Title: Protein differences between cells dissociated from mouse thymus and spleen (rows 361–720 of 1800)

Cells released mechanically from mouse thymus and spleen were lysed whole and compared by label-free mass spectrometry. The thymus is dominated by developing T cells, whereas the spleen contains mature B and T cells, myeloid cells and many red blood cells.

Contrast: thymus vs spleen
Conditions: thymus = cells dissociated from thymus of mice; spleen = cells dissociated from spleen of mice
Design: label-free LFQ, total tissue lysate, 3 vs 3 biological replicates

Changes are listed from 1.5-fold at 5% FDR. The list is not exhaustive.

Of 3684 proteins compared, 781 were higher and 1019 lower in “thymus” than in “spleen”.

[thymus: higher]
Phax [3.9×, 3/3 agree]
Mad2l1 [3.9×, 3/3 agree]
Fmr1 [3.9×, 3/3 agree]
Prim2 [3.9×, 3/3 agree]
Fxr2 [3.8×, 3/3 agree]
Slamf1 [3.8×, 3/3 agree]
Pcna [3.7×, 3/3 agree]
Dtymk [3.7×, 3/3 agree]
Csde1 [3.7×, 3/3 agree]
Atp1b3 [3.7×, 3/3 agree]
Itga6 [3.6×, 3/3 agree]
Cd27 [3.6×, 3/3 agree]
Sec63 [3.5×, 3/3 agree]
Soat1 [3.5×, 3/3 agree]
Ipo7 [3.4×, 3/3 agree]
Appl1 [3.4×, 3/3 agree]
Cdk6 [3.4×, 3/3 agree]
Nck1 [3.4×, 3/3 agree]
Icam2 [3.4×, 3/3 agree]
Ndrg1 [3.4×, 3/3 agree]
Itgb1bp1 [3.4×, 3/3 agree]
Klf13 [3.4×, 3/3 agree]
Anp32e [3.3×, 3/3 agree]
Wdr77 [3.3×, 3/3 agree]
Anxa2 [3.3×, 3/3 agree]
Cd3g [3.3×, 3/3 agree]
Ppp4r2 [3.3×, 3/3 agree]
Cd4 [3.2×, 3/3 agree]
Il16 [3.2×, 3/3 agree]
Mcrip1 [3.1×, 3/3 agree]
Lxn [3.1×, 3/3 agree]
Rbbp4 [3.1×, 3/3 agree]
Def6 [3.1×, 3/3 agree]
Rps6kb1 [3.1×, 3/3 agree]
Cux1 [3.1×, 3/3 agree]
Grap2 [3.1×, 3/3 agree]
Fdps [3.1×, 3/3 agree]
Ppil2 [3.1×, 3/3 agree]
Abcf2 [3×, 3/3 agree]
Hexim1 [3×, 3/3 agree]
Fcho1 [3×, 3/3 agree]
Galk1 [3×, 3/3 agree]
Psat1 [3×, 3/3 agree]
Psmc6 [3×, 3/3 agree]
Dctpp1 [3×, 3/3 agree]
Tdp1 [3×, 3/3 agree]
Oga [3×, 3/3 agree]
Ddah2 [3×, 3/3 agree]
Tsc22d4 [3×, 3/3 agree]
Slk [3×, 3/3 agree]
Hibadh [2.9×, 3/3 agree]
Zranb2 [2.9×, 3/3 agree]
Larp1 [2.9×, 3/3 agree]
Casp3 [2.9×, 3/3 agree]
Naa10 [2.9×, 3/3 agree]
Itk [2.9×, 3/3 agree]
Maz [2.9×, 3/3 agree]
Mta2 [2.9×, 3/3 agree]
Ppid [2.9×, 3/3 agree]
Kdm1a [2.9×, 3/3 agree]
Cdkn1b [2.9×, 3/3 agree]
Dnajb1 [2.8×, 3/3 agree]
Cnbp [2.8×, 3/3 agree]
Vps26b [2.8×, 3/3 agree]
Impdh2 [2.8×, 3/3 agree]
Fkbp4 [2.8×, 3/3 agree]
Cnn3 [2.8×, 3/3 agree]
Atf7ip [2.8×, 3/3 agree]
Ubr7 [2.8×, 3/3 agree]
Tbl1x [2.8×, 3/3 agree]
Tubg1/Tubg2 [2.8×, 3/3 agree]
Txnl1 [2.7×, 3/3 agree]
Gmps [2.7×, 3/3 agree]
Prps2 [2.7×, 3/3 agree]
Atxn2 [2.7×, 3/3 agree]
Casp6 [2.7×, 3/3 agree]
T-cell receptor beta-1 chain C region (P01852) [2.7×, 3/3 agree]
Atxn10 [2.7×, 3/3 agree]
Arhgef2 [2.7×, 3/3 agree]
Ssrp1 [2.7×, 3/3 agree]
Naxd [2.7×, 3/3 agree]
Ogfr [2.7×, 3/3 agree]
Sirt1 [2.7×, 3/3 agree]
Nt5c3b [2.7×, 3/3 agree]
Fam50a [2.6×, 3/3 agree]
Nr3c1 [2.6×, 3/3 agree]
Cdv3 [2.6×, 3/3 agree]
Tkfc [2.6×, 3/3 agree]
Snw1 [2.6×, 3/3 agree]
Osbpl8 [2.6×, 3/3 agree]
Tuba1c [2.6×, 3/3 agree]

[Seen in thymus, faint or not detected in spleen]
Pmvk [3/3 replicates]
Chek1 [3/3 replicates]
Smarcad1 [3/3 replicates]
Sla [3/3 replicates]
Trappc5 [3/3 replicates]
Nme3 [3/3 replicates]
Rcbtb2 [3/3 replicates]
Mapk7 [3/3 replicates]
Tdg [3/3 replicates]
Aftph [3/3 replicates]
Plcl1 [3/3 replicates]
Acsl3 [3/3 replicates]
Aamdc [3/3 replicates]
Tnfaip3 [3/3 replicates]
Nob1 [3/3 replicates]
Etnk1 [3/3 replicates]
Mrps18a [3/3 replicates]
Cnot8 [3/3 replicates]
Tfdp1 [3/3 replicates]
Znf668 [3/3 replicates]
Gabarap [3/3 replicates]
Pex5 [3/3 replicates]
Slc38a2 [3/3 replicates]
Chd1 [3/3 replicates]
Ptpn23 [3/3 replicates]
Fbxw11/Btrc [3/3 replicates]
Parp10 [3/3 replicates]
Slc7a6 [3/3 replicates]
Ndrg2 [3/3 replicates]
Tipin [3/3 replicates]
Tdrkh [3/3 replicates]
Mark3 [3/3 replicates]
Pias1 [3/3 replicates]
Nedd1 [3/3 replicates]
Aagab [3/3 replicates]
Prkd3 [3/3 replicates]
Rbl1 [3/3 replicates]
Dsn1 [3/3 replicates]
Surf2 [3/3 replicates]
Ccdc43 [3/3 replicates]
Naa16 [3/3 replicates]
Plxnd1 [3/3 replicates]
Trim32 [3/3 replicates]
UPF0538 protein C2orf76 homolog (Q9CRW3) [3/3 replicates]
Znf330 [3/3 replicates]
Bag2 [3/3 replicates]
Cd69 [3/3 replicates]
Slc7a5 [3/3 replicates]
Cog8 [3/3 replicates]
Cytip [3/3 replicates]
Map2k5 [3/3 replicates]
Pitpnm2 [3/3 replicates]
UPF0547 protein C16orf87 homolog (Q9CR55) [3/3 replicates]
C2cd5 [3/3 replicates]
Ripor1 [3/3 replicates]
Srpk2 [3/3 replicates]
Shoc2 [3/3 replicates]
Ranbp10 [3/3 replicates]
Dohh [3/3 replicates]
Pank3 [3/3 replicates]
Pdcd2 [3/3 replicates]
Kin [3/3 replicates]
Brf1 [3/3 replicates]
DSCC1 [3/3 replicates]
Wdr45b [3/3 replicates]
Ogfod1 [3/3 replicates]
Ess2 [3/3 replicates]
C1galt1 [3/3 replicates]
Rictor [3/3 replicates]
Azi2 [3/3 replicates]
Cnot6 [3/3 replicates]
Mtmr12 [3/3 replicates]
Elp5 [3/3 replicates]
Cmss1 [3/3 replicates]
Kif11 [3/3 replicates]
Ahsa2 [3/3 replicates]
Rbpj [3/3 replicates]
Plvap [3/3 replicates]
Drosha [3/3 replicates]
Tcf25 [3/3 replicates]
Eif2ak3 [3/3 replicates]
Slc25a15 [3/3 replicates]
Pcmtd2 [3/3 replicates]
Tgs1 [3/3 replicates]
Nudt19 [3/3 replicates]
Prodh [3/3 replicates]

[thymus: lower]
Ifi35 [6×, 2/2 agree]
Usp9x [5.9×, 3/3 agree]
Grn [5.9×, 3/3 agree]
Nceh1 [5.8×, 3/3 agree]
Rnh1 [5.8×, 3/3 agree]
Pgm2 [5.7×, 3/3 agree]
Evl [5.5×, 3/3 agree]
Cyrib [5.4×, 3/3 agree]
Gfm2 [5.4×, 3/3 agree]
Gns [5.4×, 3/3 agree]
Arf4 [5.4×, 3/3 agree]
Mybbp1a [5.3×, 3/3 agree]
Selenoh [5.2×, 2/2 agree]
Rdh12 [5.2×, 2/2 agree]
Alb [5.1×, 3/3 agree]
Dock11 [5.1×, 3/3 agree]
Rab4b [5.1×, 3/3 agree]
Traf3ip3 [5.1×, 3/3 agree]
Numa1 [5.1×, 3/3 agree]
B2m [4.9×, 3/3 agree]
Arap1 [4.9×, 3/3 agree]
Slc25a20 [4.9×, 3/3 agree]
Dock10 [4.9×, 3/3 agree]
Fli1 [4.8×, 3/3 agree]
Cox6c [4.8×, 3/3 agree]
Uchl1 [4.8×, 3/3 agree]
Ctsc [4.8×, 3/3 agree]
Akr7a2 [4.8×, 3/3 agree]
Timm10 [4.8×, 3/3 agree]
Cotl1 [4.7×, 3/3 agree]
Glud1 [4.7×, 3/3 agree]
Rpia [4.7×, 3/3 agree]
H2-D1/H2-L [4.6×, 3/3 agree]
Tap1 [4.6×, 3/3 agree]
Bckdha [4.6×, 2/2 agree]
Arl8a [4.6×, 3/3 agree]
Fbl [4.6×, 3/3 agree]
Gbp3 [4.6×, 3/3 agree]
Acad10 [4.6×, 3/3 agree]
Kbtbd11 [4.5×, 3/3 agree]
Tapbp [4.5×, 3/3 agree]
Serpinb6 [4.5×, 3/3 agree]
Aldh2 [4.5×, 3/3 agree]
Macf1 [4.4×, 3/3 agree]
Ripor2 [4.4×, 3/3 agree]
Lamp2 [4.4×, 3/3 agree]
Uap1l1 [4.4×, 3/3 agree]
Snx2 [4.4×, 3/3 agree]
Ccdc50 [4.3×, 3/3 agree]
Hsd11b1 [4.3×, 3/3 agree]
Rin3 [4.3×, 2/2 agree]
Mlycd [4.3×, 2/2 agree]
Mccc2 [4.3×, 3/3 agree]
Add3 [4.2×, 3/3 agree]
Rab8a [4.2×, 3/3 agree]
Map2k1 [4.2×, 3/3 agree]
Cybc1 [4.2×, 3/3 agree]
Tf [4.2×, 3/3 agree]
Abhd12 [4.1×, 2/2 agree]
Gga2 [4.1×, 2/2 agree]
Parp3 [4.1×, 3/3 agree]
Pnkp [4.1×, 3/3 agree]
Ptk2b [4.1×, 3/3 agree]
Lgals3 [4.1×, 3/3 agree]
Arfgef2 [4.1×, 3/3 agree]
Tap2 [4×, 3/3 agree]
Vps35l [4×, 3/3 agree]
Hsd17b12 [4×, 3/3 agree]
Pon2 [4×, 3/3 agree]
Stat4 [3.9×, 2/2 agree]
Slc25a24 [3.9×, 3/3 agree]
Ctsb [3.9×, 3/3 agree]
Hint2 [3.9×, 3/3 agree]
Capn2 [3.8×, 3/3 agree]
Acp5 [3.8×, 2/2 agree]
Gpx1 [3.8×, 3/3 agree]
Vti1b [3.8×, 3/3 agree]
Echs1 [3.8×, 3/3 agree]
Sec11a [3.8×, 3/3 agree]
Ggct [3.8×, 2/2 agree]
Chd4 [3.8×, 3/3 agree]
Psmb10 [3.8×, 3/3 agree]
Cox7a2 [3.8×, 2/2 agree]
Mfn2 [3.8×, 2/2 agree]
Usp24 [3.8×, 3/3 agree]
Stx7 [3.8×, 3/3 agree]
Rab7a [3.7×, 3/3 agree]
Dcxr [3.7×, 3/3 agree]
Glrx [3.7×, 3/3 agree]
Timm29 [3.7×, 3/3 agree]
Sgpl1 [3.7×, 3/3 agree]

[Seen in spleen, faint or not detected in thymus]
Tor3a [3/3 replicates]
Treml1 [3/3 replicates]
Cyp4f3 [3/3 replicates]
Atp8a1 [3/3 replicates]
Pxk [3/3 replicates]
Tmem256 [3/3 replicates]
Hebp1 [3/3 replicates]
Ptgr2 [3/3 replicates]
Cblb [3/3 replicates]
Sypl1 [3/3 replicates]
Rab43 [3/3 replicates]
Vps16 [3/3 replicates]
Man2c1 [3/3 replicates]
Lpcat1 [3/3 replicates]
Gimap5 [3/3 replicates]
Ifitm3 [3/3 replicates]
Cmbl [3/3 replicates]
Vwf [3/3 replicates]
Igkv6-17 [3/3 replicates]
Mcur1 [3/3 replicates]
Mmp9 [3/3 replicates]
Mrps31 [3/3 replicates]
Uckl1 [3/3 replicates]
Ctsg [3/3 replicates]
Mcpt8 [3/3 replicates]
Rnps1 [3/3 replicates]
Oas1a [3/3 replicates]
Trex1 [3/3 replicates]
Arid2 [3/3 replicates]
Arhgef18 [3/3 replicates]
Ig alpha chain C region (P01878) [3/3 replicates]
Ceacam1 [3/3 replicates]
Cd72 [3/3 replicates]
Cd81 [3/3 replicates]
Cd177 [3/3 replicates]
Arsb [3/3 replicates]
Fip1l1 [3/3 replicates]
Slc15a4 [3/3 replicates]
Mfge8 [3/3 replicates]
Ppp1r18 [3/3 replicates]
Gnaq [3/3 replicates]
Dad1 [3/3 replicates]
Eif2d [3/3 replicates]
Prkar2a [3/3 replicates]
Rbbp6 [3/3 replicates]
Cyp20a1 [3/3 replicates]
Trim65 [3/3 replicates]
Zzef1 [3/3 replicates]
Coq8a [3/3 replicates]
Arfgef1 [3/3 replicates]
Cd68 [3/3 replicates]
Otulinl [3/3 replicates]
Fcgr2 [3/3 replicates]
Cbx1 [3/3 replicates]
Kmo [3/3 replicates]
Rcn1 [3/3 replicates]
Agpat1 [3/3 replicates]
Blnk [3/3 replicates]
Mtx2 [3/3 replicates]
Irf5 [3/3 replicates]
Tbxas1 [3/3 replicates]
Sirpa [3/3 replicates]
Aldh3b1 [3/3 replicates]
Fcer1g [3/3 replicates]
Rabep1 [3/3 replicates]
Nubpl [3/3 replicates]
Rp2 [3/3 replicates]
Dtx3l [3/3 replicates]
Pfdn6 [3/3 replicates]
Daglb [3/3 replicates]
Trim14 [3/3 replicates]
Abhd6 [3/3 replicates]
Itgad [3/3 replicates]
Gpd1 [3/3 replicates]
Cyb5r1 [3/3 replicates]
Myadm [3/3 replicates]
Spg21 [3/3 replicates]
Smyd5 [3/3 replicates]
Chmp2a [3/3 replicates]
Vcam1 [3/3 replicates]
Rhof [3/3 replicates]
Trim34a [3/3 replicates]
Ubac2 [3/3 replicates]
Plgrkt [3/3 replicates]
Abcb10 [3/3 replicates]
Glipr2 [3/3 replicates]
Vamp7 [3/3 replicates]
Strip1 [3/3 replicates]
Rps6ka4 [3/3 replicates]
Atp6v0a4 [3/3 replicates]
Cpm [3/3 replicates]
Tmem168 [3/3 replicates]